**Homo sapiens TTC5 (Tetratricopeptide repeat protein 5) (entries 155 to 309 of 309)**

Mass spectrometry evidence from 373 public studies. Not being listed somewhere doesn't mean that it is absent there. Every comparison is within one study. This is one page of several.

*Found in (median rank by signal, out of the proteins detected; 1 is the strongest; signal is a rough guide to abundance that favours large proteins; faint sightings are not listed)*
* luminal progenitor cells: no. 3900 of 5800 (1 study)
* A549-hACE2 cells (Homo sapiens with Severe acute respiratory syndrome coronavirus 2): no. 4200 of 6700 (1 study)
* VL-17A cells: no. 4000 of 6100 (1 study)
* HCT-15 cells: no. 3700 of 5400 (1 study)
* AGS cells: no. 4100 of 6500 (2 studies, 3100 to 5100)
* JJN-3 cells: no. 4700 of 8400 (1 study)
* A549-hACE2 cells: no. 4200 of 6700 (1 study)
* trophectoderm-like cells: no. 4800 of 8600 (1 study)
* mesangial cells: no. 4200 of 6800 (1 study)
* induced pluripotent stem cells: no. 4600 of 7900 (9 studies, middle half 4200 to 5200)
* Merkel cell carcinoma xenograft tumor (Homo sapiens with Mus musculus): no. 5300 of 11000 (1 study)
* germinal vesicle oocytes: no. 4000 of 6000 (1 study)
* pancreatic neuroendocrine neoplasm: no. 4300 of 7000 (1 study)
* NCI-H2030 cells: no. 4100 of 6200 (1 study)
* H441 cells: no. 4500 of 7700 (2 studies, 4400 to 4600)
* HPAC cells: no. 4000 of 6100 (1 study)
* HUVEC-CS cells: no. 4000 of 5900 (1 study)
* U937 cells: no. 4100 of 6400 (3 studies, 3000 to 5000)
* pluripotent stem cells: no. 3900 of 5600 (1 study)
* CD8+ CAR-T cells: no. 4100 of 6400 (1 study)
* EGI-1 cells: no. 3900 of 5800 (1 study)
* HEK293 Flp-In cells: no. 4800 of 8400 (1 study)
* embryoid bodies: no. 4400 of 7200 (1 study)
* peripheral blood mononuclear cells: no. 4200 of 6500 (2 studies, 3900 to 4500)
* SW620 cells: no. 4400 of 7300 (2 studies, 3800 to 5100)
* MCF7 and T47D cells: no. 4500 of 7400 (1 study)
* LS1034 cells: no. 4600 of 7900 (1 study)
* lentoid bodies: no. 4900 of 8700 (1 study)
* iPSC-derived astrocytes (Homo sapiens with JC polyomavirus): no. 4500 of 7600 (1 study)
* U-87 MG cells: no. 4600 of 7900 (2 studies, 3800 to 5500)
* COR-L24 cells: no. 4800 of 8500 (1 study)
* KBM-7 cells: no. 4600 of 7500 (1 study)
* T24 cells: no. 4600 of 7700 (2 studies, 3600 to 5700)
* MEG-01 cells: no. 4500 of 7300 (2 studies, 4100 to 4900)
* SW1463 cells: no. 4900 of 8600 (1 study)
* WM239A cells: no. 4500 of 7200 (1 study)
* RCC4 cells: no. 4200 of 6300 (1 study)
* PSN1 cells: no. 5000 of 8900 (1 study)
* SNU-C5 cells (Homo sapiens with Escherichia coli): no. 5000 of 9100 (1 study)
* NCI-H1568 cells: no. 4500 of 7200 (1 study)
* PLB-985 cells: no. 4100 of 5900 (1 study)
* MCF10A cells: no. 4600 of 7400 (3 studies, 3300 to 6200)
* differentiated neural progenitor cells: no. 4100 of 5900 (1 study)
* ML-2 cells: no. 4000 of 5800 (1 study)
* cervical squamous cell carcinoma cells: no. 4200 of 6300 (1 study)
* foreskin fibroblasts: no. 4500 of 7200 (1 study)
* skin organoid epidermis: no. 4500 of 7100 (1 study)
* SK-MEL-147 cells: no. 4800 of 8000 (1 study)
* umbilical vein endothelial cells: no. 4300 of 6500 (1 study)
* MelJuSo cells: no. 4400 of 6700 (1 study)
* mesenchymal stem cells: no. 4500 of 6900 (2 studies, 3800 to 5100)
* A549 cells (Homo sapiens with Simian adenovirus Y25 with Severe acute respiratory syndrome coronavirus 2): no. 4300 of 6400 (1 study)
* kidney tubular epithelial cells: no. 5200 of 9200 (1 study)
* cultured cancer cells: no. 4900 of 8300 (1 study)
* SNU-C5 cells: no. 4800 of 8000 (1 study)
* BJ-5ta cells: no. 4300 of 6400 (1 study)
* CD34+ hematopoietic stem/progenitor cells: no. 4500 of 7000 (1 study)
* H1299 cells: no. 4700 of 7500 (2 studies, 4500 to 4900)
* iPSC-derived endothelial cells: no. 4400 of 6700 (1 study)
* Huh7 cells (Homo sapiens with Severe acute respiratory syndrome coronavirus 2): no. 4700 of 7600 (1 study)
* SW480 cells: no. 4700 of 7400 (4 studies, 3700 to 5300)
* VCaP cells: no. 4600 of 7100 (1 study)
* cholangiocytes: no. 4700 of 7500 (1 study)
* SaOS-2 cells: no. 4600 of 7000 (1 study)
* T-ALL cells: no. 4900 of 7500 (1 study)
* NCI-H660 cells: no. 5500 of 9500 (1 study)
* HFFF2 cells: no. 4600 of 6700 (1 study)
* endothelial colony forming cells: no. 5200 of 8300 (1 study)
* synovial membrane: no. 4800 of 7000 (1 study)
* iPSC-derived cardiomyocytes: no. 6000 of 11000 (1 study)
* HaCaT cells: no. 5500 of 9000 (2 studies, 4800 to 6200)
* SU.86.86 cells: no. 5200 of 7900 (1 study)
* PC-3 cells: no. 5100 of 7600 (3 studies, 2600 to 5500)
* MEL202 R625G-DEG cells: no. 5200 of 7900 (1 study)
* 1BR3-hTERT cells: no. 5100 of 7400 (1 study)
* brain endothelial cells: no. 5500 of 8500 (1 study)
* CD4+ T cells: no. 5300 of 7700 (1 study)
* lung endothelial cells: no. 5600 of 8500 (1 study)
* MIA PaCa-2 cells: no. 5700 of 8600 (1 study)
* HUVEC: no. 5700 of 8500 (3 studies, 4300 to 5800)
* kidney endothelial cells: no. 5700 of 8500 (1 study)
* cardiac endothelial cells: no. 5700 of 8400 (1 study)
* aortic endothelial cells: no. 5800 of 8600 (1 study)
* HT-29 cells: no. 5800 of 8600 (2 studies, 5100 to 6600)
* ARPE-19 cells: no. 5700 of 8300 (1 study)
* lung: no. 6200 of 9800 (2 studies, 5700 to 6800)
* head and neck squamous cell carcinoma tumor: no. 6200 of 9200 (1 study)
* iPSC-derived macrophages: no. 6200 of 9100 (1 study)

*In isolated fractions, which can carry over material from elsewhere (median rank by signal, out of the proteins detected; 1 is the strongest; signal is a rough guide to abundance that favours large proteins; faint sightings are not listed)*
* brain white matter, myelin: no. 320 of 4600 (1 study)
* A549 cells, late endosomes (Homo sapiens with Influenza A virus): no. 800 of 7200 (1 study)
* A549 cells, early endosomes (Homo sapiens with Influenza A virus): no. 1000 of 7400 (1 study)

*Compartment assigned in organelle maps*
* cytosol: U2OS cells, NCI-H2009 cells, SGBS preadipocytes
* nucleus: SGBS adipocytes

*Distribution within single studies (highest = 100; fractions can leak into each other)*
* HCC1143 cells 100, MCF7 cells 95, CAL-51 cells 82, HCC38 cells 71, down to T47D cells 49
* HEK293T cells 100, HCT116 cells 77, U2OS cells 72, RPE1 cells 56
* fractions of neural stem cells: cytosol 100, whole 83, nucleus 33
* MOLM-16 cells 100, NOMO-1 cells 75, K562 cells 50
* fractions of HEK293T cells: REEP5-positive ER membrane vesicles 100, microsomes 49, whole 46

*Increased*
* human 22Rv1 prostate cancer cells vs human RWPE-1 benign prostate epithelial cells | 22Rv1 prostate cancer cells vs benign RWPE-1 cells, both in MEM | 1.6× (n=3)
* human cerebral organoids derived from stem cells | day 70 vs day 0 of differentiation | 1.5× (n=4)
* human cerebral organoids derived from stem cells | day 120 vs day 0 of differentiation | 1.4× (n=4)
* 10-week cortical organoids differentiated from human induced pluripotent stem cells vs human induced pluripotent stem cells (UCLiOO017-A-1 line) | cortical organoids (IDMA medium) vs undifferentiated iPSCs | 2.8× (n=3)
* 10-week cortical organoids differentiated from human induced pluripotent stem cells vs human induced pluripotent stem cells (UCLiOO017-A-1 line) | cortical organoids (BrainPhys medium) vs undifferentiated iPSCs | 2.5× (n=3)
* human neural stem cells differentiated in culture for 14 days vs human neural stem cells in culture | 14 days of differentiation (PBS) vs undifferentiated | 1.6× (n=3)
* patient-derived GNS166 glioma stem cells cultured as adherent neural stem cell cultures | 5 µM FRB56 vs untreated | 1.8× (n=4)
* human HEK293T cells | MG132 vs DMSO in complete medium | 1.7× (n=4)
* human hiPSC-derived Ngn2-induced neurons vs human hiPSCs | Ngn2-induced neurons (18 days) vs hiPSCs | 6.4× (n=2)
* H9 human embryonic stem cells differentiating into induced neurons by NGN2 induction | day 2 vs day 0 of neuronal differentiation | 1.3× (n=2)
* H9 human embryonic stem cells differentiating into induced neurons by NGN2 induction | day 4 vs day 0 of neuronal differentiation | 1.6× (n=2)
* H9 human embryonic stem cells differentiating into induced neurons by NGN2 induction | day 6 vs day 0 of neuronal differentiation | 2.2× (n=2)
* H9 human embryonic stem cells differentiating into induced neurons by NGN2 induction | day 8 vs day 0 of neuronal differentiation | 2.5× (n=2); this study has 2 more such comparisons
* human iPSC-derived NGN2-induced glial-free excitatory neurons (igNeurons) differentiated from iPSCs | 9 days of differentiation vs undifferentiated iPSCs | 3.2× (n=3)
* human iPSC-derived NGN2-induced glial-free excitatory neurons (igNeurons) differentiated from iPSCs | day 40 neurons vs undifferentiated iPSCs | 2.9× (n=3)
* human iPSC-derived cells carrying doxycycline-inducible NGN2, cultured feeder-free | day 7 of neuronal induction vs undifferentiated iPSCs | 2.9× (n=3)
* human iPSC-derived cells carrying doxycycline-inducible NGN2, cultured feeder-free | day 14 of neuronal induction vs undifferentiated iPSCs | 2.9× (n=3)
* human KOLF2.1J iPSCs differentiated into neurons in culture | day 7 of neuronal differentiation vs undifferentiated iPSCs | 2.4× (n=5)
* human KOLF2.1J iPSCs differentiated into neurons in culture | day 10 of neuronal differentiation vs undifferentiated iPSCs | 3.1× (n=5)
* human KOLF2.1J iPSCs differentiated into neurons in culture | day 14 of neuronal differentiation vs undifferentiated iPSCs | 3.3× (n=5)
* human KOLF2.1J iPSCs differentiated into neurons in culture | day 21 of neuronal differentiation vs undifferentiated iPSCs | 3.4× (n=5)
* human KOLF2.1J iPSCs differentiated into neurons in culture | day 28 of neuronal differentiation vs undifferentiated iPSCs | 3.2× (n=5)
* human K029A melanoma cells | chronic BRAF-inhibitor resistant vs parental, both DMSO-treated | 1.5× (n=3)
* human LNCaP prostate cancer cells vs human RWPE-1 benign prostate epithelial cells | LNCaP prostate cancer cells vs benign RWPE-1 cells, both in MEM | 1.7× (n=3)
* human LUHMES cells differentiated towards neurons in culture | day 15 of differentiation vs day 0, wild type | 2.4× (n=3)
* human MIA PaCa-2 pancreatic cancer cells | hydroxychloroquine vs water control | quantified only in HCQ (n=3)
* human NCI-H510 small cell lung cancer cells with doxycycline-inducible ONECUT2 | ONECUT2 induction with doxycycline vs uninduced | 2.1× (n=4)
* human RD embryonal rhabdomyosarcoma cells | STAU1 knockdown vs control | 5.6× (n=3)
* human SH-SY5Y neuroblastoma cells | differentiated vs undifferentiated, wild type | 2.1× (n=3)

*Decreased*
* human A375 melanoma cells | CR-1-31-B (10 nM, 36 h) vs DMSO | 1.5× (n=4)
* human CD4+ T cells infected in vitro with wild-type HIV-1 | tazemetostat vs DMSO, wild-type HIV-1 infection | 2.8× (n=6)
* human HEK293 cells | FLAG-UPF3A overexpression vs wild type | quantified only in wild type (n=4)
* induced hepatocytes differentiated from human iPSCs in culture vs human induced pluripotent stem cells | induced hepatocytes vs iPSCs, both control | quantified only in iPSC control (n=5)
* human iPSC-derived cardiomyocytes | day 60 vs day 5 of maturation, wild type | 3.9× (n=3)
* human iPSC-derived cardiomyocytes | day 60 vs day 5 of maturation, cTnC D65A mutant | 4.6× (n=3)
* human Ff-I01 iPSCs differentiated into hepatocyte-like cells in 2D culture | day 7 of differentiation vs day 0 iPSCs | 1.6× (n=3)
* human Ff-I01 iPSCs differentiated into hepatocyte-like cells in 2D culture | day 9 of differentiation vs day 0 iPSCs | 1.5× (n=3)
* human Ff-I01 iPSCs differentiated into hepatocyte-like cells in 2D culture | day 11 of differentiation vs day 0 iPSCs | 1.8× (n=3)
* human Ff-I01 iPSCs differentiated into hepatocyte-like cells in 2D culture | day 13 of differentiation vs day 0 iPSCs | 2.3× (n=3); this study has 2 more such comparisons
* NP-40-soluble proteins of human K562 cells | heat shock (1 h recovery) vs mock shock | 1.5× (n=3)
* human LNCaP cells | compound T (48 h) vs DMSO | 1.6× (n=3)
* human OCI-Ly18 diffuse large B cell lymphoma cells | EZH2 inhibitor vs DMSO | 1.8× (n=4)
* human PaTu-8902 pancreatic cancer cells | 500 nM brequinar (7 days) vs DMSO | 1.4× (n=3)
* human PaTu-8902 pancreatic cancer cells | 5 uM brequinar (7 days) vs DMSO | 1.6× (n=3)
* human SH-SY5Y neuroblastoma cells | FT671 vs DMSO, undifferentiated | 2.3× (n=3)

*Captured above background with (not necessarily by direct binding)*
* streptavidin pull-downs of biotinylated proteins from human Flp-In T-REx HEK293 cells | TurboID-TTC5 pull-down vs untagged cells, both DMSO | 2.8× (n=2)

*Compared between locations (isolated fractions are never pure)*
* Homo sapiens A549 cells | late vs early endosomes, infected without amphotericin B | 1.5× higher (n=3)
* Homo sapiens CD4+ T cells | nucleus vs cytosol, resting cells | 1.9× lower (n=3)
* Homo sapiens CD4+ T cells | membrane/organelle fraction vs cytosol, resting cells | 1.9× lower (n=3)
* laser-microdissected epithelial cells from human fallopian tube lesions and high-grade serous carcinoma | FOXJ1-positive vs FOXJ1-negative epithelium | 1.8× higher (n=25)
* human neural stem cells | nucleus vs whole cell input | 2.5× lower (n=4)
* human neural stem cells | nucleus vs cytosol | 3.1× lower (n=4)
* Homo sapiens | hSYN1::dTomato+ neurons vs SOX2::EGFP+ progenitors at day 60 | 1.4× higher (n=3)
* Homo sapiens | hSYN1::dTomato+ neurons vs SOX2::EGFP+ progenitors at day 90 | 1.4× higher (n=3)
* Homo sapiens | PC3 vs 22RV1 cells, both vehicle controls in full medium | 2.9× lower (n=2)
* Homo sapiens | RKO cells vs iPSCs | 1.7× higher (n=3)

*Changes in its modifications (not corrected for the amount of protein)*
* K87 ubiquitylation (diGly) (Q8N0Z6): human SH-SY5Y neuroblastoma cells | FT385 (USP30 inhibitor) vs no inhibitor, both with antimycin A/oligomycin A | 8× higher (n=2)